Title: TPI1 Triosephosphate isomerase, Gallus gallus [P00940]

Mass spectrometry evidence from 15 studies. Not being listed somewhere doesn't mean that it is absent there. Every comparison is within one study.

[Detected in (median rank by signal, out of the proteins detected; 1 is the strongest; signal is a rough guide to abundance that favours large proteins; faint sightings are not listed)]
- liver; no. 28 of 3300 (2 studies, 20 to 36)
- breast muscle; no. 21 of 840 (2 studies, 14 to 28)
- brain; no. 58 of 6300 (1 study)
- midbrain; no. 57 of 5800 (1 study)
- bursa of Fabricius (Gallus gallus with Reticuloendotheliosis virus); no. 67 of 5600 (1 study)
- DF-1 cells; no. 55 of 2800 (1 study)
- DF-1 cells (Gallus gallus with Infectious bursal disease virus); no. 56 of 2900 (1 study)
- embryonic fibroblasts; no. 65 of 2300 (1 study)
- skeletal muscle; no. 46 of 1000 (1 study)
- DT40 cells; no. 150 of 5100 (2 studies, 120 to 190)
- blood plasma; no. 88 of 660 (1 study)
- upper beak epithelium; no. 240 of 1500 (1 study)
- egg tooth; no. 310 of 1400 (1 study)

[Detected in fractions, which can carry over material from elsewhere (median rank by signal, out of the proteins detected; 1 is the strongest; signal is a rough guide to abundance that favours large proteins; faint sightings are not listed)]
- pectoralis major muscle, sarcoplasmic reticulum; no. 10 of 1700 (1 study)
- wastewater, soluble fraction (Homo sapiens with Sus scrofa with Gallus gallus with Bos taurus with Rattus norvegicus with Mus musculus); no. 160 of 620 (1 study)
- DT40 cells, chromatin; no. 1000 of 4200 (1 study)